# Root proteome of popcorn maize inbred line L80 under full nitrogen supply [1-198 of 992]

Roots of popcorn maize (Zea mays everta) inbred line L80, which has low nitrogen use efficiency, were harvested at the V6 stage. The plants had received the full (100%) nitrogen supply. Proteins were measured by label-free mass spectrometry.

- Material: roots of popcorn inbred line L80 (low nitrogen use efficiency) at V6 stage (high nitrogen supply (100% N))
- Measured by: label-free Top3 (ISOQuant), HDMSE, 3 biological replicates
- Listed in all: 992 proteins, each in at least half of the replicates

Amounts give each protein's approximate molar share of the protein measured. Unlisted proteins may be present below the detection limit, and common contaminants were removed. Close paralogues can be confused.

| Rank | Gene name | Description | Share (%) |
| --- | --- | --- | --- |
| 1 | LOC542301 | Histone H2B | 1.4 |
| 2 | GAPC3_0 | Glyceraldehyde-3-phosphate dehydrogenase | 1 |
| 3 | LOC100284287 | O-methyltransferase ZRP4 | 0.93 |
| 4 | LOC100282150 | Adenosylhomocysteinase | 0.91 |
| 5 | PIP1-5 | Aquaporin PIP1-5 | 0.89 |
| 6 | LOC542718 | Glyceraldehyde-3-phosphate dehydrogenase | 0.86 |
| 7 | LOC541714 | 5-methyltetrahydropteroyltriglutamate--homocysteine S-methyltransferase | 0.82 |
| 8 | LOC541942 | 5-methyltetrahydropteroyltriglutamate--homocysteine S-methyltransferase | 0.79 |
| 9 | LOC542261 | Fructose-bisphosphate aldolase | 0.66 |
| 10 | SUS1 | Sucrose synthase 2 | 0.64 |
| 11 | ATPB | ATP synthase subunit beta, mitochondrial | 0.64 |
| 12 | LOC542048 | Plasma membrane ATPase | 0.62 |
| 13 | LOC542434 | Aquaporin PIP1-2 | 0.58 |
| 14 | UBF9 | Ubiquitin-ribosomal protein eS31 fusion protein | 0.58 |
| 15 | LOC101027258 | 60S ribosomal protein L3 | 0.57 |
| 16 | A0A804MIZ5 | KOW domain-containing protein | 0.55 |
| 17 | LOC542464 | Peroxidase | 0.55 |
| 18 | TIP2-3 | Aquaporin TIP2-3 | 0.54 |
| 19 | ENO1 | Enolase 1 | 0.54 |
| 20 | TUBA1 | Tubulin alpha-1 chain | 0.54 |
| 21 | LOC542341 | 40S ribosomal protein S8 | 0.52 |
| 22 | H4C7 | Histone H4 | 0.52 |
| 23 | EF1A | Elongation factor 1-alpha | 0.51 |
| 24 | LOC100284349 | Ribosomal protein L15 | 0.49 |
| 25 | LOC100191561 | Actin | 0.49 |
| 26 | LOC100282063 | Dirigent protein | 0.48 |
| 27 | LOC103629440 | VWFA domain-containing protein | 0.48 |
| 28 | Q08062 | Malate dehydrogenase, cytoplasmic | 0.47 |
| 29 | PIP2-3 | Aquaporin PIP2-3 | 0.45 |
| 30 | ANT1 | ADP,ATP carrier protein 1, mitochondrial | 0.45 |
| 31 | LOC100191681 | 60S ribosomal protein L2 | 0.44 |
| 32 | LOC542052 | Plasma membrane ATPase | 0.44 |
| 33 | PIP2-5 | Aquaporin PIP2-5 | 0.44 |
| 34 | LOC100272648 | Tr-type G domain-containing protein | 0.43 |
| 35 | LOC103644298 | Elongation factor 2 | 0.43 |
| 36 | LOC100191838 | S-adenosylmethionine synthase | 0.42 |
| 37 | BX9 | DIMBOA UDP-glucosyltransferase BX9 | 0.42 |
| 38 | A0A804PM63 | Plasma membrane intrinsic protein 1 | 0.41 |
| 39 | PIP1-3 | Aquaporin PIP1-3/PIP1-4 | 0.41 |
| 40 | pht9 | H(+)/Pi cotransporter | 0.41 |
| 41 | LOC541999 | Adenosine kinase | 0.41 |
| 42 | LOC100282430 | Ribosomal protein L19 | 0.4 |
| 43 | COMT | Caffeic acid 3-O-methyltransferase | 0.4 |
| 44 | LOC103629444 | Zinc finger (C3HC4-type RING finger) family protein | 0.38 |
| 45 | LOC100037748 | Elongation factor 1-alpha | 0.37 |
| 46 | GLN6 | Glutamine synthetase root isozyme 1 | 0.37 |
| 47 | LOC100283382 | Peroxidase | 0.37 |
| 48 | LOC103648195 | NAD(P)-binding Rossmann-fold superfamily protein | 0.36 |
| 49 | PIP2-2 | Aquaporin PIP2-2 | 0.36 |
| 50 | LOC100216599 | Aconitate hydratase | 0.36 |
| 51 | LOC100194360 | S-adenosylmethionine synthase | 0.36 |
| 52 | LOC100274579 | Phosphoglycerate kinase | 0.36 |
| 53 | LOC100382582 | H15 domain-containing protein | 0.35 |
| 54 | A0A804MTP9 | Histone H2B | 0.35 |
| 55 | LOC103654203 | Putative subtilase family protein | 0.34 |
| 56 | LOC541617 | Mitochondrial phosphate carrier protein 3, mitochondrial | 0.33 |
| 57 | LOC100501585 | Monodehydroascorbate reductase homolog1 | 0.33 |
| 58 | LOC100283365 | HXXXD-type acyl-transferase family protein | 0.33 |
| 59 | LOC542348 | Eukaryotic initiation factor4a | 0.32 |
| 60 | FRK2 | Fructokinase-2 | 0.32 |
| 61 | A0A804RMW6 | ATP synthase subunit alpha | 0.32 |
| 62 | LOC100272368 | Heat shock protein 90-2 | 0.32 |
| 63 | LOC100273935 | Germin-like protein | 0.31 |
| 64 | LOC100272772 | Monodehydroascorbate reductase 5 mitochondrial | 0.31 |
| 65 | LOC100383904 | Plasma membrane ATPase | 0.31 |
| 66 | Q41741 | Eukaryotic initiation factor 4A | 0.31 |
| 67 | LOC100286306 | Vacuolar proton pump subunit B | 0.31 |
| 68 | LOC100285257 | 60S ribosomal protein L27a-2 | 0.31 |
| 69 | LOC100194344 | Ribosomal_L18e/L15P domain-containing protein | 0.31 |
| 70 | GAPC1 | Glyceraldehyde-3-phosphate dehydrogenase 1, cytosolic | 0.31 |
| 71 | HSP90-2 | HSP protein | 0.31 |
| 72 | LOC103653580 | Peptidyl-prolyl cis-trans isomerase | 0.3 |
| 73 | LOC103639924 | Heat shock cognate 70 kDa protein | 0.29 |
| 74 | LOC103652644 | Clathrin heavy chain | 0.29 |
| 75 | SBP1 | Herbicide safener binding protein | 0.29 |
| 76 | SH-1 | Sucrose synthase 1 | 0.29 |
| 77 | LOC542505 | Peroxidase | 0.28 |
| 78 | PIP2-4 | Aquaporin PIP2-4 | 0.28 |
| 79 | P49087 | V-type proton ATPase catalytic subunit A | 0.28 |
| 80 | LOC103650526 | Heat shock 70 kDa protein 3 | 0.28 |
| 81 | LOC541919 | pyruvate decarboxylase | 0.28 |
| 82 | LOC100279940 | Eukaryotic aspartyl protease family protein | 0.28 |
| 83 | LOC100857032 | Cold shock protein 2 | 0.28 |
| 84 | LOC100191614 | Pyruvate kinase | 0.27 |
| 85 | LOC100216946 | Guanine nucleotide-binding protein beta subunit-like protein | 0.27 |
| 86 | LOC103636448 | Histone H3 | 0.26 |
| 87 | LOC778437 | High-affinity nitrate transporter | 0.26 |
| 88 | Q7SIC9 | Transketolase, chloroplastic | 0.26 |
| 89 | LOC100280585 | Guanine nucleotide-binding protein beta subunit-like protein | 0.26 |
| 90 | LOC100383137 | Plasma membrane ATPase | 0.26 |
| 91 | LOC100283284 | Cysteine protease 1 | 0.26 |
| 92 | LOC100285177 | Sodium/calcium exchanger NCL2 | 0.25 |
| 93 | LOC542549 | Nana plant2 | 0.25 |
| 94 | LOC103627222 | Peptidyl-prolyl cis-trans isomerase | 0.23 |
| 95 | LOC100285887 | L-ascorbate peroxidase | 0.22 |
| 96 | CAD2 | Cinnamyl alcohol dehydrogenase | 0.22 |
| 97 | LOC103632137 | Nitrile-specifier protein 5 | 0.22 |
| 98 | cox2 | Cytochrome c oxidase subunit 2 | 0.22 |
| 99 | PIP1-1 | Aquaporin PIP1-1 | 0.22 |
| 100 | GLU1 | 4-hydroxy-7-methoxy-3-oxo-3,4-dihydro-2H-1,4-benzoxazin-2-yl glucoside beta-D-glucosidase 1, chloroplastic | 0.22 |
| 101 | LOC103643510 | GS catalytic domain-containing protein | 0.22 |
| 102 | LOC542316 | phosphopyruvate hydratase | 0.22 |
| 103 | LOC541695 | 60S ribosomal protein L23a | 0.22 |
| 104 | LOC101027208 | H(+)-exporting diphosphatase | 0.21 |
| 105 | A0A804PH76 | Dirigent protein | 0.21 |
| 106 | LOC103642212 | Harpin inducing protein | 0.21 |
| 107 | LOC100272336 | Tubulin beta chain | 0.21 |
| 108 | LOC732812 | ADP-ribosylation factor | 0.21 |
| 109 | LOC100282341 | Probable bifunctional methylthioribulose-1-phosphate dehydratase/enolase-phosphatase E1 | 0.21 |
| 110 | TIF5A | Eukaryotic translation initiation factor 5A | 0.21 |
| 111 | LOC100274379 | Ricin B-type lectin domain-containing protein | 0.21 |
| 112 | LOC100272913 | Fructose-bisphosphate aldolase | 0.21 |
| 113 | LOC541888 | Plasma membrane intrinsic protein 2 | 0.21 |
| 114 | MMT1 | methionine S-methyltransferase | 0.2 |
| 115 | LOC542529 | 40S ribosomal protein S6 | 0.2 |
| 116 | LOC100283762 | TRASH domain-containing protein | 0.2 |
| 117 | LOC100381923 | Leucine aminopeptidase 2 chloroplastic | 0.2 |
| 118 | LOC100279549 | UDP-glucose 6-dehydrogenase | 0.2 |
| 119 | LOC100216609 | Succinate--CoA ligase | 0.2 |
| 120 | LOC100191390 | Exoglucanase1 | 0.2 |
| 121 | LOC100381658 | phosphoglycerate mutase (2,3-diphosphoglycerate-independent) | 0.19 |
| 122 | LOC100273405 | Elongation factor Tu | 0.19 |
| 123 | LOC101027156 | 40S ribosomal protein S23 | 0.19 |
| 124 | LOC103626849 | Copper-transporting ATPase HMA5 | 0.19 |
| 125 | LOC100276369 | Aspartate aminotransferase | 0.19 |
| 126 | LOC542599 | TPT domain-containing protein | 0.19 |
| 127 | P30792 | 2,3-bisphosphoglycerate-independent phosphoglycerate mutase | 0.19 |
| 128 | LOC100284080 | transaldolase | 0.19 |
| 129 | LOC103650140 | Dihydrolipoyl dehydrogenase | 0.19 |
| 130 | LOC100216859 | Peroxidase | 0.18 |
| 131 | CPN60I | Chaperonin CPN60-1, mitochondrial | 0.18 |
| 132 | LOC100283536 | HXXXD-type acyl-transferase family protein | 0.18 |
| 133 | LOC100280976 | Uclacyanin-2 | 0.18 |
| 134 | LOC100191846 | UTP--glucose-1-phosphate uridylyltransferase | 0.18 |
| 135 | RPS11 | Small ribosomal subunit protein uS17 | 0.17 |
| 136 | LOC100284092 | Actin | 0.17 |
| 137 | LOC542214 | Glutamine synthetase | 0.17 |
| 138 | LOC100282431 | Peroxidase | 0.17 |
| 139 | LOC100384330 | 26S proteasome non-ATPase regulatory subunit 2 homolog | 0.17 |
| 140 | LOC100281457 | Long-chain-fatty-acid--CoA ligase | 0.17 |
| 141 | LOC103639351 | V-type proton ATPase subunit a | 0.17 |
| 142 | LOC100382120 | Monodehydroascorbate reductase 1 peroxisomal | 0.17 |
| 143 | PAL1 | Phenylalanine/tyrosine ammonia-lyase | 0.17 |
| 144 | LOC100284707 | Elongation factor 1-alpha | 0.17 |
| 145 | Os08g0459700_1 | Germin-like protein | 0.17 |
| 146 | cl2-1 | Legumin-like protein | 0.17 |
| 147 | LOC103626681 | V-type proton ATPase catalytic subunit A | 0.17 |
| 148 | LOC103639303 | Histone H2A | 0.17 |
| 149 | LOC103647314 | Calreticulin | 0.16 |
| 150 | LOC103647533 | Heat shock protein 90-2 | 0.16 |
| 151 | GST1 | Glutathione S-transferase 1 | 0.16 |
| 152 | LOC100285573 | Hexose transporter | 0.16 |
| 153 | LOC103645927 | ABC transporter C family member 2-like | 0.16 |
| 154 | LOC100274592 | isocitrate dehydrogenase (NADP(+)) | 0.16 |
| 155 | P12863 | Triosephosphate isomerase, cytosolic | 0.16 |
| 156 | LOC100282717 | 40S ribosomal protein S3a | 0.16 |
| 157 | LOC542454 | 60S acidic ribosomal protein P0 | 0.16 |
| 158 | LOC103627107 | Aminopeptidase | 0.16 |
| 159 | LOC100286153 | 5-methyltetrahydropteroyltriglutamate--homocysteine S-methyltransferase | 0.15 |
| 160 | LOC103643033 | Copper transport protein | 0.15 |
| 161 | LOC100304315 | Aconitate hydratase | 0.15 |
| 162 | lox2 | Lipoxygenase | 0.15 |
| 163 | TUBB7 | Tubulin beta-7 chain | 0.15 |
| 164 | LOC100275372 | Hydroxyproline-rich glycoprotein family protein | 0.15 |
| 165 | A0A804M0B1 | Ribosomal_L16 domain-containing protein | 0.15 |
| 166 | LOC541891 | Plasma membrane intrinsic protein 2 | 0.15 |
| 167 | LOC103650892 | 60S ribosomal protein L5-1 homolog a | 0.15 |
| 168 | FRK1 | Fructokinase-1 | 0.15 |
| 169 | LOC101027121 | 40S ribosomal protein S4 | 0.15 |
| 170 | lox1 | Lipoxygenase | 0.15 |
| 171 | LOC100192106 | Patellin-3-like | 0.15 |
| 172 | LOC103654328 | Calcium-transporting ATPase | 0.14 |
| 173 | LOC100273645 | 60S ribosomal protein L13 | 0.14 |
| 174 | PRO4 | Profilin-4 | 0.14 |
| 175 | LOC100192072 | FAS1 domain-containing protein | 0.14 |
| 176 | CNR10 | Cell number regulator 10 | 0.14 |
| 177 | LOC100280321 | Cysteine synthase | 0.14 |
| 178 | LOC100273659 | Glutathione reductase | 0.14 |
| 179 | LOC100284994 | Ribosomal protein L37 | 0.14 |
| 180 | LOC100193733 | Peroxidase | 0.14 |
| 181 | LOC100037775 | acetyl-CoA carboxylase | 0.14 |
| 182 | LOC100304417 | Fasciclin-like arabinogalactan protein 17 | 0.14 |
| 183 | LOC100286204 | Cortical cell-delineating protein | 0.14 |
| 184 | LOC100282948 | ATP citrate synthase | 0.14 |
| 185 | LOC100216714 | endo-1,3(4)-beta-glucanase | 0.14 |
| 186 | LOC732808 | Luminal-binding protein 5 | 0.13 |
| 187 | LOC100274039 | Early nodulin-like protein 16 | 0.13 |
| 188 | A0A804NQF9 | DLH domain-containing protein | 0.13 |
| 189 | LOC103632254 | Gal_mutarotas_2 domain-containing protein | 0.13 |
| 190 | A0A804M883 | Pyruvate kinase | 0.13 |
| 191 | P93805 | Phosphoglucomutase, cytoplasmic 2 | 0.13 |
| 192 | LOC100216577 | Coatomer subunit beta' | 0.13 |
| 193 | LOC100382860 | E1 ubiquitin-activating enzyme | 0.13 |
| 194 | LOC100191430 | Fasciclin-like arabinogalactan protein 17 | 0.13 |
| 195 | LOC100285578 | 60S ribosomal protein L34 | 0.13 |
| 196 | LOC100281095 | Outer mitochondrial membrane protein porin | 0.13 |
| 197 | LOC100286036 | Malic enzyme | 0.13 |
| 198 | LOC100282124 | Peroxidase | 0.13 |

Glycolytic enzymes, aquaporins, plasma membrane proton ATPases and methionine-cycle enzymes dominate the top of the list. The root-preferential O-methyltransferase ZRP4 is among the most abundant proteins in this line. The root isozyme of glutamine synthetase, which assimilates ammonium, is also well represented.